# Keratin and keratin-associated proteins in horse hair shafts

Horse hair shafts were solvent- and detergent-washed, bead-milled in detergent under reducing conditions and digested with trypsin. Spectra were searched against a curated database restricted to keratins and keratin-associated proteins (KAPs) from several mammals. Hair fibres consist of type I and II hair keratin filaments embedded in a KAP matrix.

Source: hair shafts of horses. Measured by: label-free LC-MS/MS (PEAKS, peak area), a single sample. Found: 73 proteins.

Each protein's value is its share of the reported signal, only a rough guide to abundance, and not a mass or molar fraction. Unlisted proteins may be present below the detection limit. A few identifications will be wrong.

| rank | id | name | abundance (%) |
| --- | --- | --- | --- |
| 1 | XP_003362616.1 | keratin-associated protein 3-1 | 16 |
| 2 | NP_001333140.1 | keratin 83 | 13 |
| 3 | NP_001333090.1 | keratin 33B | 12 |
| 4 | XP_023499373.1 | keratin, type II cuticular Hb5 | 12 |
| 5 | NP_001333129.1 | keratin 86 | 8.5 |
| 6 | XP_014595950.1 | keratin-associated protein 2-1 | 7 |
| 7 | NP_001333145.1 | keratin, type II cuticular Hb1 | 3.8 |
| 8 | NP_001333111.1 | keratin 34 | 3.2 |
| 9 | NP_001333101.1 | keratin 31 | 2.8 |
| 10 | XP_001497401.1 | keratin-associated protein 2-1 | 2.6 |
| 11 | XP_014591949.1 | keratin-associated protein 2-1-like | 2.4 |
| 12 | XP_023485858.1 | keratin-associated protein 11-1 | 1.5 |
| 13 | NP_001333139.1 | keratin 84 | 0.92 |
| 14 | XP_005597484.1 | keratin-associated protein 3-3 | 0.9 |
| 15 | XP_001499313.2 | keratin-associated protein 13-1-like | 0.87 |
| 16 | XP_023507437.1 | keratin-associated protein 9-1 | 0.67 |
| 17 | XP_023508308.1 | keratin-associated protein 4-8-like | 0.53 |
| 18 | XP_023508303.1 | keratin, high-sulfur matrix protein, B2B | 0.52 |
| 19 | XP_014593156.1 | keratin-associated protein 3-3 | 0.51 |
| 20 | XP_014596502.2 | keratin, type II cuticular Hb5 | 0.39 |
| 21 | XP_023508307.1 | keratin-associated protein 4-2-like isoform X2 | 0.38 |
| 22 | XP_003362531.3 | keratin-associated protein 9-1 | 0.3 |
| 23 | XP_014595902.1 | keratin-associated protein 9-3 | 0.3 |
| 24 | NP_001333094.1 | keratin, type I cuticular Ha3-I | 0.3 |
| 25 | XP_023507436.1 | keratin-associated protein 4-11 | 0.26 |
| 26 | XP_001915970.2 | keratin-associated protein 13-1 | 0.22 |
| 27 | XP_014595946.1 | keratin-associated protein 1-4 | 0.21 |
| 28 | XP_014595910.1 | keratin-associated protein 9-1-like | 0.2 |
| 29 | NP_001333088.1 | keratin 35 | 0.2 |
| 30 | NP_001333087.1 | keratin 39 | 0.2 |
| 31 | XP_014595898.2 | keratin-associated protein 9-1-like | 0.2 |
| 32 | XP_014591975.1 | keratin-associated protein 19-3-like | 0.18 |
| 33 | XP_001494348.3 | keratin, type II cuticular Hb6 | 0.17 |
| 34 | XP_014595913.2 | keratin-associated protein 9-1-like | 0.15 |
| 35 | XP_023508305.1 | keratin, high-sulfur matrix protein, B2A-like | 0.15 |
| 36 | XP_023508310.1 | keratin-associated protein 9-3-like | 0.14 |
| 37 | XP_023508301.1 | keratin-associated protein 4-7 | 0.14 |
| 38 | XP_023508302.1 | keratin-associated protein 4-1 | 0.12 |
| 39 | XP_023499379.1 | keratin, type II cytoskeletal 8 | 0.11 |
| 40 | NP_001333146.1 | keratin 75 | 0.11 |
| 41 | XP_005597463.2 | keratin, type I cytoskeletal 16 | 0.058 |
| 42 | XP_014591972.1 | keratin-associated protein 13-1-like | 0.048 |
| 43 | NP_001333122.1 | keratin 17 | 0.041 |
| 44 | XP_014591917.1 | keratin-associated protein 12-1 | 0.041 |
| 45 | XP_001497020.1 | keratin, type I cuticular Ha7 | 0.028 |
| 46 | XP_005606286.1 | keratin-associated protein 15-1 | 0.028 |
| 47 | XP_005606180.1 | keratin-associated protein 13-1-like | 0.019 |
| 48 | NP_001333142.1 | keratin 82 | 0.015 |
| 49 | XP_014591873.2 | keratin-associated protein 10-3 | 0.015 |
| 50 | XP_014595892.1 | keratin-associated protein 16-1 | 0.013 |
| 51 | XP_014591971.1 | keratin-associated protein 27-1 | 0.013 |
| 52 | XP_005611266.1 | keratin, type II cytoskeletal 6A isoform X1 | 0.013 |
| 53 | NP_001333127.1 | keratin, type I cytoskeletal 14 | 0.012 |
| 54 | XP_005606274.2 | keratin-associated protein 12-2-like | 0.011 |
| 55 | NP_001333150.1 | keratin 80 | 0.011 |
| 56 | NP_001333137.1 | keratin 5 | 0.011 |
| 57 | XP_014591819.1 | keratin-associated protein 24-1 | 0.0099 |
| 58 | XP_014596494.2 | keratin, type II cytoskeletal 80 isoform X1 | 0.0096 |
| 59 | NP_001333066.1 | keratin 6B | 0.0091 |
| 60 | XP_014591907.1 | keratin-associated protein 10-12 | 0.0064 |
| 61 | XP_023485911.1 | keratin-associated protein 19-3-like | 0.0058 |
| 62 | XP_023485729.1 | keratin-associated protein 8-1 | 0.0043 |
| 63 | XP_014591912.1 | keratin-associated protein 12-2 | 0.004 |
| 64 | XP_001498981.2 | keratin-associated protein 4-6 | 0.0034 |
| 65 | NP_001333119.1 | keratin 25 | 0.0033 |
| 66 | XP_014591911.2 | keratin-associated protein 12-2-like | 0.0025 |
| 67 | XP_014591977.1 | keratin-associated protein 7-1 | 0.0021 |
| 68 | XP_014591909.1 | keratin-associated protein 10-12 | 0.0013 |
| 69 | XP_005606272.1 | keratin-associated protein 12-2-like | 0.00093 |
| 70 | XP_005597974.1 | keratin, type I cuticular Ha2 | 0.00091 |
| 71 | XP_005597464.1 | keratin, type I cytoskeletal 15 | 0.0009 |
| 72 | XP_023499812.1 | keratin, type II cuticular Hb2-like | 0.0006 |
| 73 | XP_023507396.1 | keratin, type I cuticular Ha6 isoform X1 | 0.00025 |

Keratin-associated protein 3-1, a high-sulfur matrix protein, ranks first, followed by the type II hair keratin KRT83, the type I KRT33B, Hb5 and KRT86. Epithelial keratins such as KRT5, KRT15, KRT16 and KRT17 appear only at trace levels, consistent with minor root-sheath material. Because only keratins and KAPs were searched, other hair proteins are not represented.